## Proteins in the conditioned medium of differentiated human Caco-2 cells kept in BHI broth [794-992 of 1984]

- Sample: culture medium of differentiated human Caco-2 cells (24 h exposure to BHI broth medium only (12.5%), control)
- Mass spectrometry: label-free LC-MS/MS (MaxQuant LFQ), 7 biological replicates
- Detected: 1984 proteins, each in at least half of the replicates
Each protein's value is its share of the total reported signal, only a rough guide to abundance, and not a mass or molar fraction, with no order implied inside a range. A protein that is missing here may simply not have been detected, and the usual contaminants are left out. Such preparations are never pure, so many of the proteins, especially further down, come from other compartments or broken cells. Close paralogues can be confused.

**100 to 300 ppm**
Symbol	Protein name	Annotated in
ACADM	Medium-chain specific acyl-CoA dehydrogenase, mitochondrial	mitochondrion
ACO2	Aconitate hydratase, mitochondrial	mitochondrion
ACOT1	Acyl-coenzyme A thioesterase 1	cytoplasm and cytosol
ACP1	Low molecular weight phosphotyrosine protein phosphatase	cytoplasm
ANXA7	Annexin A7	
API5	Apoptosis inhibitor 5	nucleus and cytoplasm
ARHGAP1	Rho GTPase-activating protein 1	cytoplasm
ARL1	ADP-ribosylation factor-like protein 1	Golgi and membrane
ARPC1A	Actin-related protein 2/3 complex subunit 1A	cytoplasm and cytoskeleton
ARPC5	Actin-related protein 2/3 complex subunit 5	cytoplasm and cytoskeleton
ATP1B3	Sodium/potassium-transporting ATPase subunit beta-3	apical cell membrane and basolateral cell membrane
ATP5MG	ATP synthase F(0) complex subunit g, mitochondrial	mitochondrion
B4GAT1	Beta-1,4-glucuronyltransferase 1	Golgi
BDH2	Dehydrogenase/reductase SDR family member 6	cytoplasm
BIN1	Myc box-dependent-interacting protein 1	nucleus and cytoplasm
BLMH	Bleomycin hydrolase	cytoplasm and cytoplasmic granule
CA2	Carbonic anhydrase 2	cytoplasm and cell membrane
CAB39	Calcium-binding protein 39	cytoplasm
CADM1	Cell adhesion molecule 1	cell membrane and synapse
CAPN2	Calpain-2 catalytic subunit	cytoplasm and cell membrane
CD2AP	CD2-associated protein	cytoplasm and cytoskeleton
CD59	CD59 glycoprotein	cell membrane and secreted
CD81	CD81 antigen	cell membrane and basolateral cell membrane
CDC37	Hsp90 co-chaperone Cdc37	cytoplasm
CDHR5	Cadherin-related family member 5	apical cell membrane and cell projection
CLNS1A	Methylosome subunit pICln	cytoplasm and cytosol
CNPY2	Protein canopy homolog 2	endoplasmic reticulum
COL18A1	Collagen alpha-1(XVIII) chain	secreted and extracellular space
COMP/THBS4	Cartilage oligomeric matrix protein	secreted and extracellular space
COX5B	Cytochrome c oxidase subunit 5B, mitochondrial	mitochondrion
CPQ	Carboxypeptidase Q	endoplasmic reticulum and Golgi
CPSF6	Cleavage and polyadenylation specificity factor subunit 6	nucleus and nucleoplasm
CRK	Adapter molecule crk	cytoplasm and cell membrane
CRKL	Crk-like protein	
CSNK2A1/CSNK2A3	Casein kinase II subunit alpha	nucleus
CTNNB1	Catenin beta-1	cytoplasm and nucleus
CTNND1	Catenin delta-1	cell junction and adherens junction
CTTN	Src substrate cortactin	cytoplasm and cytoskeleton
DAG1	Dystroglycan 1	secreted and extracellular space
DAZAP1	DAZ-associated protein 1	cytoplasm and nucleus
DCTPP1	dCTP pyrophosphatase 1	mitochondrion and nucleus
DCUN1D1	DCN1-like protein 1	nucleus and cytoplasm
DCXR	L-xylulose reductase	membrane
DDX1	ATP-dependent RNA helicase DDX1	nucleus and cytoplasm
DDX19A	ATP-dependent RNA helicase DDX19A	cytoplasm and nucleus
DDX6	Probable ATP-dependent RNA helicase DDX6	cytoplasm and p-body
DHRS11	Dehydrogenase/reductase SDR family member 11	secreted
DHX15	ATP-dependent RNA helicase DHX15	nucleus and nucleolus
DLST	Dihydrolipoyllysine-residue succinyltransferase component of 2-oxoglutarate dehydrogenase complex, mitochondrial	mitochondrion and nucleus
DNAH14	Dynein axonemal heavy chain 14	cytoplasm and cytoskeleton
DNASE1	Deoxyribonuclease-1	secreted and zymogen granule
DNM2	Dynamin-2	cytoplasm and cytoskeleton
DSG2	Desmoglein-2	cell membrane and cell junction
ECPAS	Proteasome adapter and scaffold protein ECM29	endoplasmic reticulum and endosome
EFTUD2	116 kDa U5 small nuclear ribonucleoprotein component	nucleus
EHD1/EHD3	EH domain-containing protein 1	recycling endosome membrane and early endosome membrane
EIF2S1	Eukaryotic translation initiation factor 2 subunit 1	cytoplasm and stress granule
EIF3D	Eukaryotic translation initiation factor 3 subunit D	cytoplasm
EIF3H	Eukaryotic translation initiation factor 3 subunit H	cytoplasm
EIF4E	Eukaryotic translation initiation factor 4E	cytoplasm and p-body
EIF4H	Eukaryotic translation initiation factor 4H	cytoplasm and perinuclear region
EIF5B	Eukaryotic translation initiation factor 5B	cytoplasm
EPS8L2	Epidermal growth factor receptor kinase substrate 8-like protein 2	cytoplasm and cell projection
ETF1	Eukaryotic peptide chain release factor subunit 1	cytoplasm
FAHD1	Oxaloacetate tautomerase FAHD1, mitochondrial	mitochondrion and cytoplasm
FAM151A	Protein FAM151A	membrane
FARSA	Phenylalanine--tRNA ligase alpha subunit	cytoplasm
FKBP2	Peptidyl-prolyl cis-trans isomerase FKBP2	endoplasmic reticulum
FLNC	Filamin-C	cytoplasm and membrane
FSCN1	Fascin	cytoplasm and cytosol
FUCA1	Tissue alpha-L-fucosidase	lysosome
GCN1	Stalled ribosome sensor GCN1	cytoplasm
GCSH	Glycine cleavage system H protein, mitochondrial	mitochondrion
GDI1	Rab GDP dissociation inhibitor alpha	cytoplasm and Golgi
GIPC2	PDZ domain-containing protein GIPC2	cytoplasm
GLRX3	Glutaredoxin-3	cytoplasm and cytosol
GMPS	GMP synthase [glutamine-hydrolyzing]	cytoplasm and cytosol
GNPNAT1	Glucosamine 6-phosphate N-acetyltransferase	Golgi and endosome membrane
GOLM1	Golgi membrane protein 1	Golgi
GRB2	Growth factor receptor-bound protein 2	nucleus and cytoplasm
GSPT1	Eukaryotic peptide chain release factor GTP-binding subunit ERF3A	
GSTK1	Glutathione S-transferase kappa 1	peroxisome
GUCA2A	Guanylin	secreted
HDHD5	Haloacid dehalogenase-like hydrolase domain-containing 5	
HEBP2	Heme-binding protein 2	cytoplasm and mitochondrion
HLA-A	HLA class I histocompatibility antigen, A alpha chain	cell membrane and endoplasmic reticulum
HMGB3	High mobility group protein B3	nucleus and chromosome
HNRNPUL2	Heterogeneous nuclear ribonucleoprotein U-like protein 2	nucleus
HSD17B10	3-hydroxyacyl-CoA dehydrogenase type-2	mitochondrion
HSPA13	Heat shock 70 kDa protein 13	microsome and endoplasmic reticulum
ICAM1	Intercellular adhesion molecule 1	membrane
ISG15	Ubiquitin-like protein ISG15	cytoplasm and secreted
KHDRBS1	KH domain-containing, RNA-binding, signal transduction-associated protein 1	nucleus and cytoplasm
LACTB2	Endoribonuclease LACTB2	mitochondrion
LAMC2	Laminin subunit gamma-2	secreted and extracellular space
LAMP1	Lysosome-associated membrane glycoprotein 1	lysosome and endosome membrane
LBR	Delta(14)-sterol reductase LBR	nucleus and endoplasmic reticulum
LPP	Lipoma-preferred partner	nucleus and cytoplasm
LRBA	Lipopolysaccharide-responsive and beige-like anchor protein	cell membrane and endoplasmic reticulum
LSM2	U6 snRNA-associated Sm-like protein LSm2	nucleus
LUM	Lumican	secreted and extracellular space
MAGOH/MAGOHB	Protein mago nashi homolog	nucleus and cytoplasm
MAN2A1	Alpha-mannosidase 2	Golgi
MANBA	Beta-mannosidase	lysosome
MANF	Mesencephalic astrocyte-derived neurotrophic factor	secreted and endoplasmic reticulum
MAP2K2	Dual specificity mitogen-activated protein kinase kinase 2	cytoplasm and membrane
MARS1	Methionine--tRNA ligase, cytoplasmic	cytoplasm and cytosol
MCTS1	Malignant T-cell-amplified sequence 1	cytoplasm
MIPEP	Mitochondrial intermediate peptidase	mitochondrion
MT-CO2	Cytochrome c oxidase subunit 2	mitochondrion
NDNF	Protein NDNF	secreted
NQO2	Ribosyldihydronicotinamide dehydrogenase [quinone]	cytoplasm
OCLN	Occludin	cell membrane and cell junction
PABPC4	Polyadenylate-binding protein 4	cytoplasm
PABPN1	Polyadenylate-binding protein 2	nucleus and cytoplasm
PAFAH1B1	Platelet-activating factor acetylhydrolase IB subunit beta	cytoplasm and cytoskeleton
PAK1	Serine/threonine-protein kinase PAK 1	cytoplasm and cell junction
PCYOX1	Prenylcysteine oxidase 1	lysosome
PDCD6IP	Programmed cell death 6-interacting protein	cytoplasm and cytosol
PDHA1	Pyruvate dehydrogenase E1 component subunit alpha, somatic form, mitochondrial	mitochondrion
PDHB	Pyruvate dehydrogenase E1 component subunit beta, mitochondrial	mitochondrion
PDLIM1	PDZ and LIM domain protein 1	cytoplasm and cytoskeleton
PDLIM5	PDZ and LIM domain protein 5	postsynaptic density and presynapse
PDZK1/PDZK1P1	Na(+)/H(+) exchange regulatory cofactor NHE-RF3	membrane and cell membrane
PFDN2	Prefoldin subunit 2	nucleus and cytoplasm
PFKP	ATP-dependent 6-phosphofructokinase, platelet type	cytoplasm
PGP	Glycerol-3-phosphate phosphatase	
PGRMC1	Membrane-associated progesterone receptor component 1	microsome membrane and smooth endoplasmic reticulum membrane
PHPT1	14 kDa phosphohistidine phosphatase	cytoplasm
PITPNB	Phosphatidylinositol transfer protein beta isoform	Golgi and endoplasmic reticulum
PLBD2	Putative phospholipase B-like 2	lysosome
POLDIP2	Polymerase delta-interacting protein 2	mitochondrion and nucleus
PON2	Serum paraoxonase/arylesterase 2	membrane
PPME1	Protein phosphatase methylesterase 1	
PPT1	Palmitoyl-protein thioesterase 1	lysosome and secreted
PREP	Prolyl endopeptidase	cytoplasm
PRKDC	DNA-dependent protein kinase catalytic subunit	nucleus and nucleolus
PRMT1	Protein arginine N-methyltransferase 1	nucleus and nucleoplasm
PRPS2	Ribose-phosphate pyrophosphokinase 2	
PRRC1	Protein PRRC1	Golgi and cytoplasm
PSMC5	26S proteasome regulatory subunit 8	cytoplasm and nucleus
PSMD12	26S proteasome non-ATPase regulatory subunit 12	
PSMD6	26S proteasome non-ATPase regulatory subunit 6	
PTGR2	Prostaglandin reductase 2	cytoplasm
PTPA	Serine/threonine-protein phosphatase 2A activator	cytoplasm and nucleus
PTPN11	Tyrosine-protein phosphatase non-receptor type 11	cytoplasm and nucleus
PTPRF	Receptor-type tyrosine-protein phosphatase F	membrane
PTRHD1	Putative peptidyl-tRNA hydrolase PTRHD1	
PYGB	Glycogen phosphorylase, brain form	
RAB2A	Ras-related protein Rab-2A	endoplasmic reticulum and melanosome
RAC1/RAC3	Ras-related C3 botulinum toxin substrate 1	cell membrane and melanosome
RALY	RNA-binding protein Raly	nucleus
RANGAP1	Ran GTPase-activating protein 1	cytoplasm and nucleus
RBBP4	Histone-binding protein RBBP4	nucleus and chromosome
RBKS	Ribokinase	cytoplasm and nucleus
RCC1	Regulator of chromosome condensation	nucleus and chromosome
RCN1	Reticulocalbin-1	endoplasmic reticulum
RPL32	Large ribosomal subunit protein eL32	cytoplasm
RPL35	Large ribosomal subunit protein uL29	cytoplasm
RPS14	Small ribosomal subunit protein uS11	cytoplasm and nucleus
RPS6KA3	Ribosomal protein S6 kinase alpha-3	nucleus and cytoplasm
RTN3	Reticulon-3	endoplasmic reticulum and Golgi
RTRAF	RNA transcription, translation and transport factor protein	nucleus and cytoplasm
RUVBL1	RuvB-like 1	nucleus and nucleoplasm
SAE1	SUMO-activating enzyme subunit 1	nucleus
SARS1	Serine--tRNA ligase, cytoplasmic	cytoplasm and nucleus
SCFD1	Sec1 family domain-containing protein 1	cytoplasm and endoplasmic reticulum
SDHA	Succinate dehydrogenase [ubiquinone] flavoprotein subunit, mitochondrial	mitochondrion
SEPTIN11	Septin-11	cytoplasm and cytoskeleton
SERBP1	SERPINE1 mRNA-binding protein 1	cytoplasm and nucleus
SERPINA4	Kallistatin	secreted
SF1	Splicing factor 1	nucleus
SF3A3	Splicing factor 3A subunit 3	nucleus
SF3B1	Splicing factor 3B subunit 1	nucleus
SF3B4	Splicing factor 3B subunit 4	nucleus
SH3BGRL3	SH3 domain-binding glutamic acid-rich-like protein 3	cytoplasm and cytosol
SHMT1	Serine hydroxymethyltransferase, cytosolic	cytoplasm
SIAE	Sialate O-acetylesterase	lysosome and cytoplasm
SLC2A1	Solute carrier family 2, facilitated glucose transporter member 1	cell membrane and melanosome
SNRPD2	Small nuclear ribonucleoprotein Sm D2	cytoplasm and cytosol
SNRPG/SNRPGP15	Small nuclear ribonucleoprotein G	cytoplasm and cytosol
SNX2	Sorting nexin-2	early endosome membrane and cell projection
SPR	Sepiapterin reductase	cytoplasm
SRP14	Signal recognition particle 14 kDa protein	cytoplasm
SSBP1	Single-stranded DNA-binding protein, mitochondrial	mitochondrion
ST14	Suppressor of tumorigenicity 14 protein	membrane
STMN1	Stathmin	cytoplasm and cytoskeleton
TES	Testin	cytoplasm and cell junction
TKFC	Triokinase/FMN cyclase	
TRA2B	Transformer-2 protein homolog beta	nucleus
TUBA4A	Tubulin alpha-4A chain	cytoplasm and cytoskeleton
TWF1	Twinfilin-1	cytoplasm and cytoskeleton
TXNDC12	Thioredoxin domain-containing protein 12	endoplasmic reticulum
U2AF1/U2AF1L4	Splicing factor U2AF 35 kDa subunit	nucleus
U2AF2	Splicing factor U2AF 65 kDa subunit	nucleus
UBA2	SUMO-activating enzyme subunit 2	cytoplasm and nucleus
UCHL1	Ubiquitin carboxyl-terminal hydrolase isozyme L1	cytoplasm and endoplasmic reticulum
UGGT1	UDP-glucose:glycoprotein glucosyltransferase 1	endoplasmic reticulum
VASP	Vasodilator-stimulated phosphoprotein	cytoplasm and cytoskeleton